# ATAD3A (AAA+ ATPase domain-containing protein), Felis catus [A0ABI7YH97]

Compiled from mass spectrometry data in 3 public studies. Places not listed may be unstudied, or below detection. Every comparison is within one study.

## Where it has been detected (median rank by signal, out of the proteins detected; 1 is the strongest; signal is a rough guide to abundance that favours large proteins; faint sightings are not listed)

renal cortex [#1100 of 2600 (1 study)]
renal medulla [#1300 of 2400 (1 study)]
oocytes [#1600 of 3200 (1 study)]
skeletal muscle [#1300 of 2100 (1 study)]